== LOC100285211 (UDP-arabinopyranose mutase), Zea mays ==

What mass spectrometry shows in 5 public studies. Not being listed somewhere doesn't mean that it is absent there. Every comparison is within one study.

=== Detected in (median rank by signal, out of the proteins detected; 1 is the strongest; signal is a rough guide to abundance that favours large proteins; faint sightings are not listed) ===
- root (Zea mays with Herbaspirillum seropedicae)	no. 330 of 1000 (1 study)
- leaf	no. 460 of 1500 (1 study)
- root	no. 510 of 1600 (4 studies, 200 to 1100)